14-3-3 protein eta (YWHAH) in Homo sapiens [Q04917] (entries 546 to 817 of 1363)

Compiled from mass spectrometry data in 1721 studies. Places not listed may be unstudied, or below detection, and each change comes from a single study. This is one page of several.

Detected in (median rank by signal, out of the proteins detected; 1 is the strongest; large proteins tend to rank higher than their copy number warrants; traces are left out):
* kidney organoids | rank 610 of 3800 (2 studies, 540 to 680)
* P12-ICHIKAWA cells | rank 570 of 3300 (1 study)
* SCC13 cells | rank 650 of 4400 (1 study)
* TT cells | rank 890 of 8100 (1 study)
* RS4;11 cells | rank 760 of 5800 (1 study)
* neuroblastoma cells | rank 390 of 1600 (3 studies, 90 to 810)
* pleura | rank 740 of 5500 (1 study)
* retinal pigment epithelium | rank 840 of 7100 (1 study)
* NCI-H292 cells | rank 770 of 6000 (1 study)
* Huh7 cells (Homo sapiens with Poliovirus) | rank 420 of 1800 (1 study)
* breast tumor | rank 570 of 3200 (9 studies, middle half 430 to 600)
* lung endothelial cells | rank 920 of 8500 (1 study)
* BT40 cells | rank 680 of 4600 (1 study)
* prostate | rank 500 of 2500 (5 studies, 120 to 1300)
* ocular surface | rank 400 of 1600 (1 study)
* uterine fluid | rank 490 of 2400 (1 study)
* 293T cells | rank 740 of 5400 (2 studies, 700 to 770)
* HK-2 cells (Homo sapiens with Severe acute respiratory syndrome coronavirus 2) | rank 660 of 4300 (1 study)
* HEL92.1.7 cells | rank 770 of 5800 (1 study)
* cardiac organoids | rank 730 of 5200 (2 studies, 660 to 810)
* THP-1 macrophages (Homo sapiens with Vaccinia virus) | rank 860 of 7200 (1 study)
* HLE-B3 cells | rank 690 of 4600 (1 study)
* LN-229 cells | rank 450 of 2000 (2 studies, 240 to 660)
* differentiated SH-SY5Y cells | rank 370 of 1300 (1 study)
* bladder cancer cell lines | rank 710 of 4900 (1 study)
* subcutaneous adipose tissue | rank 560 of 3100 (4 studies, 440 to 2500)
* LS1034 cells | rank 900 of 7900 (1 study)
* nasal mucosa | rank 650 of 4000 (1 study)
* RPMI-8226 cells | rank 810 of 6200 (2 studies, 660 to 950)
* brain endothelial cells | rank 950 of 8500 (1 study)
* kidney endothelial cells | rank 950 of 8500 (1 study)
* bile duct | rank 540 of 2800 (2 studies, 150 to 920)
* embryonic stem cells | rank 860 of 7100 (6 studies, 440 to 2700)
* A375 cells | rank 770 of 5600 (16 studies, middle half 600 to 1000)
* OMM2.5 cells | rank 600 of 3400 (1 study)
* UM-UC-3 cells | rank 660 of 4100 (2 studies, 580 to 740)
* nasal secretions | rank 380 of 1400 (1 study)
* cancer cell lines | rank 860 of 6900 (2 studies, 370 to 1400)
* giant cell tumor of bone cells | rank 870 of 7000 (1 study)
* Caco-2 cells (Homo sapiens with Severe acute respiratory syndrome coronavirus 2) | rank 740 of 5100 (4 studies, 700 to 880)
* internal thoracic artery endothelial cells | rank 570 of 3000 (1 study)
* BT-549 cells | rank 800 of 5900 (4 studies, 580 to 1000)
* Huh7 cells (Homo sapiens with Zika virus) | rank 440 of 1800 (1 study)
* breast milk | rank 220 of 460 (1 study)
* CA1 region of hippocampus | rank 760 of 5300 (1 study)
* U937 cells | rank 760 of 5400 (6 studies, 540 to 860)
* trophectoderm stem cells | rank 570 of 3000 (1 study)
* HCA2 fibroblasts | rank 460 of 2000 (1 study)
* Huh7 cells (Homo sapiens with MERS coronavirus) | rank 870 of 6900 (1 study)
* tear fluid | rank 550 of 2700 (6 studies, 120 to 910)
* chronic lymphocytic leukemia cells | rank 660 of 3800 (3 studies, 580 to 780)
* A549 cells (Homo sapiens with Human adenovirus C serotype 5) | rank 800 of 5600 (1 study)
* thrombus | rank 450 of 1800 (2 studies, 180 to 720)
* liver endothelial cells | rank 980 of 8400 (1 study)
* Caco-2 cells | rank 720 of 4500 (7 studies, 130 to 1400)
* skin | rank 610 of 3200 (12 studies, middle half 470 to 800)
* prostate cancer organoids | rank 900 of 7100 (1 study)
* carotid artery | rank 500 of 2200 (1 study)
* NB4 cells | rank 750 of 4900 (2 studies, 660 to 850)
* intermediate monocytes | rank 690 of 4100 (1 study)
* EOL-1 cells | rank 820 of 5900 (1 study)
* DAOY cells | rank 830 of 5900 (2 studies, 780 to 890)
* HaCaT cells (Homo sapiens with Human alphaherpesvirus 1) | rank 820 of 5800 (1 study)
* iPSC-derived cardiac cells | rank 900 of 6800 (1 study)
* bone marrow mesenchymal stem cells | rank 680 of 4000 (3 studies, 210 to 1000)
* CHME3 cells | rank 670 of 3800 (1 study)
* epidermis | rank 520 of 2300 (3 studies, 410 to 1200)
* small intestine epithelium | rank 320 of 890 (1 study)
* regulatory T cells | rank 610 of 3100 (1 study)
* hepatic stellate cells | rank 870 of 6400 (1 study)
* motor cortex | rank 600 of 3000 (1 study)
* A549 cells (Homo sapiens with Severe acute respiratory syndrome coronavirus 2) | rank 690 of 4100 (4 studies, 510 to 810)
* endometrial stromal cells | rank 390 of 1300 (1 study)
* KG-1 cells | rank 850 of 6000 (1 study)
* DKFZ-BT66 cells | rank 830 of 5700 (1 study)
* HepG2 cells | rank 850 of 6000 (20 studies, middle half 600 to 1000)
* lymph node | rank 490 of 2000 (1 study)
* C1R cells | rank 520 of 2200 (1 study)
* abdominal aorta | rank 270 of 600 (1 study)
* Hs 766T cells | rank 540 of 2400 (2 studies, 460 to 630)
* HaCaT cells | rank 530 of 2300 (10 studies, middle half 440 to 740)
* peripheral blood leukocytes | rank 710 of 4100 (1 study)
* skin dermal-epidermal junction | rank 340 of 920 (1 study)
* HFE145 cells | rank 540 of 2400 (1 study)
* MCF10A cells | rank 650 of 3400 (11 studies, middle half 570 to 830)
* SK-BR-3 cells | rank 840 of 5600 (3 studies, 650 to 2700)
* surgical drain fluid | rank 460 of 1700 (1 study)
* distal colon | rank 450 of 1600 (1 study)
* PC-3 cells | rank 860 of 5800 (10 studies, middle half 730 to 1000)
* thyroid gland | rank 710 of 4000 (3 studies, 350 to 730)
* Huh7 cells (Homo sapiens with Severe acute respiratory syndrome coronavirus 2) | rank 870 of 5900 (2 studies, 500 to 1200)
* LNCaP-abl cells | rank 490 of 1900 (1 study)
* sputum | rank 430 of 1400 (4 studies, 330 to 790)
* SUIT-2 cells | rank 550 of 2300 (2 studies, 530 to 560)
* kidney tubules | rank 800 of 5000 (1 study)
* SK-MEL-2 cells | rank 930 of 6600 (1 study)
* mammary xenograft tumor (Homo sapiens with Mus musculus) | rank 1000 of 8100 (1 study)
* urothelial tumor cells | rank 700 of 3700 (1 study)
* thoracic aorta | rank 950 of 6800 (1 study)
* 143B cells | rank 780 of 4500 (1 study)
* proximal colon | rank 460 of 1600 (1 study)
* HFFF-TERT fibroblasts (Homo sapiens with human cytomegalovirus) | rank 880 of 5800 (1 study)
* blood outgrowth endothelial cells | rank 1100 of 8300 (1 study)
* oral squamous cell carcinoma tissue | rank 480 of 1700 (1 study)
* occipital artery | rank 760 of 4200 (1 study)
* HFFF-TERT fibroblasts (Homo sapiens with Human betaherpesvirus 5) | rank 980 of 7000 (2 studies, 630 to 1300)
* Ramos cells | rank 790 of 4500 (5 studies, 510 to 1100)
* skull | rank 770 of 4200 (2 studies, 530 to 1000)
* NCI-H929 cells | rank 1100 of 8500 (1 study)
* heart | rank 620 of 2800 (5 studies, 240 to 1100)
* drain fluid | rank 460 of 1500 (1 study)
* saliva (microbial community with Homo sapiens) | rank 420 of 1200 (2 studies, 280 to 560)
* interventricular septum | rank 880 of 5400 (1 study)
* RERF-LC-KJ cells | rank 680 of 3300 (1 study)
* CD4+CCR6+ T cells | rank 850 of 5000 (1 study)
* terminal ileum | rank 470 of 1500 (1 study)
* acute myeloid leukemia cells | rank 790 of 4300 (1 study)
* A-498 cells | rank 890 of 5300 (2 studies, 410 to 1400)
* A549-ACE2 cells (Homo sapiens with Severe acute respiratory syndrome-related coronavirus) | rank 920 of 5700 (1 study)
* pelvis bone marrow | rank 900 of 5500 (1 study)
* THP-1 cells (Homo sapiens with Mycobacterium marinum) | rank 670 of 3100 (1 study)
* MDA-MB-415 cells | rank 770 of 4000 (1 study)
* HCCLM3 cells | rank 930 of 5800 (1 study)
* CuFi-5 cells | rank 740 of 3700 (1 study)
* wound fluid | rank 340 of 750 (1 study)
* AMO-1 cells | rank 890 of 5300 (1 study)
* KURAMOCHI cells | rank 880 of 5100 (1 study)
* cortical plate | rank 630 of 2600 (1 study)
* amnion | rank 570 of 2100 (1 study)
* memory T cells | rank 920 of 5500 (1 study)
* macrophages | rank 750 of 3600 (2 studies, 400 to 1100)
* umbilical cord blood | rank 580 of 2200 (1 study)
* HEK293T cells (Homo sapiens with Human immunodeficiency virus 2) | rank 350 of 810 (1 study)
* UPMM2 cells | rank 680 of 3000 (1 study)
* UT-7 cells | rank 950 of 5900 (1 study)
* semen | rank 530 of 1800 (1 study)
* menstrual blood-derived mesenchymal stem cells | rank 450 of 1300 (1 study)
* decidua | rank 550 of 1900 (1 study)
* liver spheroids | rank 760 of 3700 (2 studies, 760 to 780)
* THP-1 macrophages | rank 710 of 3200 (11 studies, middle half 510 to 800)
* proximal tubular epithelial cells | rank 1000 of 6400 (1 study)
* Tig120 fibroblasts | rank 740 of 3500 (1 study)
* meninges | rank 670 of 2800 (2 studies, 660 to 670)
* C3A cells | rank 740 of 3400 (1 study)
* H1688 cells | rank 590 of 2200 (1 study)
* MDA-MB-436 cells | rank 510 of 1600 (1 study)
* PL45 cells | rank 630 of 2500 (1 study)
* NUGC cells | rank 600 of 2200 (1 study)
* skeletal muscle myotubes | rank 750 of 3400 (2 studies, 500 to 1000)
* HEK293T cells (Homo sapiens with Human immunodeficiency virus 1) | rank 380 of 890 (1 study)
* H292 cells | rank 530 of 1700 (1 study)
* RD cells (Homo sapiens with Enterovirus A71) | rank 660 of 2600 (1 study)
* pericytes (Homo sapiens with Human immunodeficiency virus 1 with Severe acute respiratory syndrome coronavirus 2) | rank 1100 of 6500 (1 study)
* low-grade serous ovarian carcinoma cell lines | rank 970 of 5500 (1 study)
* HFFF2 cells | rank 1100 of 6700 (1 study)
* kidney cortex | rank 900 of 4600 (2 studies, 720 to 1100)
* muscle-tendon tissue | rank 720 of 3000 (1 study)
* 2102Ep cells | rank 750 of 3200 (1 study)
* 22Rv1 cells | rank 940 of 5100 (9 studies, middle half 610 to 1300)
* ME-1 cells | rank 1000 of 5800 (1 study)
* right atrium | rank 960 of 5200 (2 studies, 790 to 1100)
* UMRC-2 cells | rank 650 of 2400 (1 study)
* T47D cells | rank 870 of 4300 (8 studies, middle half 650 to 1100)
* esophagus | rank 700 of 2800 (6 studies, 380 to 1200)
* SNU-423 cells | rank 1100 of 6600 (1 study)
* CD8+ T cells | rank 650 of 2400 (4 studies, 370 to 890)
* brainstem organoids | rank 740 of 3000 (1 study)
* HEK293T cells (Homo sapiens with Severe acute respiratory syndrome coronavirus 2) | rank 980 of 5200 (1 study)
* perirhinal cortex | rank 940 of 4900 (1 study)
* duodenum | rank 490 of 1300 (2 studies, 300 to 690)
* Ishikawa cells | rank 990 of 5400 (2 studies, 640 to 1300)
* SW1463 cells | rank 1300 of 8600 (1 study)
* endometrial organoids | rank 440 of 1100 (1 study)
* pericytes (Homo sapiens with Severe acute respiratory syndrome coronavirus 2) | rank 1100 of 6500 (1 study)
* visceral adipose tissue | rank 640 of 2300 (3 studies, 390 to 700)
* OCI-Ly1 cells | rank 1200 of 7900 (1 study)
* prostate cancer cells | rank 1200 of 8400 (2 studies, 1000 to 1500)
* red blood cells | rank 380 of 800 (4 studies, 320 to 430)
* glioma stem cells | rank 1100 of 7000 (3 studies, 190 to 1600)
* epidermis of skin equivalent | rank 830 of 3700 (1 study)
* ECRF24 cells | rank 790 of 3300 (1 study)
* iPSC-derived cardioids | rank 930 of 4600 (1 study)
* bone marrow plasma cells | rank 970 of 4900 (2 studies, 660 to 1300)
* choroid plexus organoids | rank 1100 of 6300 (1 study)
* bronchial epithelial cells (Homo sapiens with Severe acute respiratory syndrome coronavirus 2) | rank 1000 of 5400 (1 study)
* MM6 cells | rank 1100 of 5900 (1 study)
* granulosa cells | rank 880 of 4000 (4 studies, 670 to 1200)
* iPSC-derived myoblasts | rank 1100 of 5700 (1 study)
* RC-K8 cells | rank 1200 of 7800 (1 study)
* colon organoids | rank 810 of 3300 (3 studies, 290 to 990)
* breast | rank 910 of 4200 (4 studies, 460 to 1200)
* HSMM-C3 cells | rank 900 of 4100 (1 study)
* MKN cells | rank 660 of 2200 (1 study)
* RKO cells | rank 1000 of 5200 (9 studies, middle half 810 to 1500)
* pancreatic ductal adenocarcinoma cells | rank 530 of 1400 (1 study)
* iPSC-derived skeletal muscle cells | rank 480 of 1200 (1 study)
* dental plaque (microbial community with Homo sapiens) | rank 700 of 2500 (1 study)
* umbilical artery | rank 320 of 500 (1 study)
* cervical squamous cell carcinoma cells | rank 1100 of 6300 (1 study)
* epidermal keratinocytes | rank 770 of 2900 (3 studies, 590 to 1300)
* vertebra bone marrow | rank 1000 of 5400 (1 study)
* lymphoblastoid cells | rank 850 of 3600 (2 studies, 850 to 860)
* kidney | rank 780 of 3000 (9 studies, middle half 420 to 1000)
* liver | rank 980 of 4700 (20 studies, middle half 800 to 1200)
* glomeruli | rank 570 of 1600 (3 studies, 33 to 680)
* SK-N-SH cells (Homo sapiens with Severe acute respiratory syndrome coronavirus 2) | rank 980 of 4600 (1 study)
* SU.86.86 cells | rank 1300 of 7900 (1 study)
* cerebral arteries | rank 300 of 430 (1 study)
* B cells | rank 770 of 2900 (3 studies, 660 to 1400)
* pancreas | rank 860 of 3600 (6 studies, 400 to 1000)
* hippocampal graft (Homo sapiens with Mus musculus) | rank 1300 of 7600 (1 study)
* placental villi (Homo sapiens with Zika virus) | rank 820 of 3200 (1 study)
* bronchial epithelial cells (Homo sapiens with Severe acute respiratory syndrome-related coronavirus) | rank 1100 of 5400 (1 study)
* Mono-Mac-6 cells | rank 1100 of 6000 (1 study)
* tear fluid and conjunctival cells | rank 480 of 1100 (1 study)
* iPSC-derived retinal pigment epithelium | rank 1300 of 7600 (1 study)
* HCC38 cells | rank 450 of 960 (1 study)
* esophageal epithelium | rank 730 of 2500 (1 study)
* placental villi | rank 830 of 3200 (1 study)
* UPMM3 cells | rank 840 of 3200 (1 study)
* iris | rank 780 of 2800 (1 study)
* pericytes | rank 1200 of 6500 (1 study)
* Huh7 cells (Homo sapiens with Dengue virus) | rank 630 of 1800 (1 study)
* MDA-MB-435 cells | rank 670 of 2000 (1 study)
* hepatocyte spheroids | rank 840 of 3200 (3 studies, 670 to 1100)
* prostate tumor xenograft | rank 580 of 1500 (1 study)
* HepaRG cells | rank 700 of 2200 (3 studies, 660 to 780)
* 92-1 cells | rank 810 of 2900 (1 study)
* 3D intestinal model | rank 490 of 1100 (1 study)
* IMR-90 cells | rank 1300 of 7500 (1 study)
* trigeminal ganglion | rank 720 of 2300 (1 study)
* SUIT-2.028 cells | rank 630 of 1700 (1 study)
* iPSC-derived astrocytes | rank 1300 of 6800 (4 studies, 520 to 1700)
* tumor-associated macrophages | rank 1000 of 4700 (2 studies, 670 to 1400)
* monocytes (Homo sapiens with Zika virus) | rank 810 of 2800 (1 study)
* SCaBER cells | rank 1100 of 5400 (1 study)
* astrocytes (Homo sapiens with Severe acute respiratory syndrome coronavirus 2) | rank 1100 of 5600 (1 study)
* epiretinal membrane | rank 520 of 1200 (1 study)
* JeKo-1 cells | rank 1100 of 5500 (1 study)
* amniotic fluid cells | rank 650 of 1800 (3 studies, 630 to 1200)
* UPMD2 cells | rank 870 of 3200 (1 study)
* KMS-34 cells | rank 1100 of 4700 (1 study)
* HD-MB03 cells | rank 1000 of 4300 (2 studies, 560 to 1500)
* LM2 cells | rank 1300 of 7400 (1 study)
* PEO1 cells | rank 1200 of 6300 (1 study)
* H226 cells | rank 880 of 3100 (1 study)
* GSC456 glioblastoma stem cells | rank 1300 of 7000 (1 study)
* HFFF2 cells (Homo sapiens with Human betaherpesvirus 5) | rank 1300 of 6800 (1 study)
* primary hepatocytes | rank 1100 of 4900 (3 studies, 860 to 1200)
* ES-2 cells | rank 1100 of 4800 (1 study)
* temporal artery | rank 1000 of 4200 (1 study)
* craniopharyngioma | rank 960 of 3600 (1 study)
* OCI cells | rank 850 of 2900 (1 study)
* SW1710 cells | rank 800 of 2500 (1 study)
* VM-Cub-1 cells | rank 780 of 2400 (1 study)
* left ventricle | rank 1100 of 5000 (5 studies, 710 to 1300)
* triple-negative breast cancer cells | rank 770 of 2300 (1 study)
* right atrial appendage | rank 1000 of 3900 (1 study)
* WM-266-4 cells | rank 810 of 2500 (1 study)
* naive B cells | rank 950 of 3300 (2 studies, 810 to 1100)
* Panc 10.05 cells | rank 1200 of 5500 (1 study)
* stem cell-derived islets | rank 1100 of 4700 (1 study)
* left ventricle myocardium | rank 870 of 2700 (2 studies, 780 to 970)
* BxPC-3 cells | rank 890 of 2800 (4 studies, 93 to 1400)
* 3D intestinal model (Homo sapiens with Entamoeba histolytica) | rank 590 of 1200 (1 study)
* left atrial appendage | rank 780 of 2200 (1 study)
* blood | rank 760 of 2100 (2 studies, 330 to 1200)
* ventricular zone | rank 860 of 2600 (1 study)
* KG-1a cells | rank 1300 of 6000 (1 study)
* CD8+ T cell clones | rank 910 of 2800 (1 study)
* saliva | rank 510 of 900 (3 studies, 220 to 550)
* SF188 cells | rank 900 of 2800 (1 study)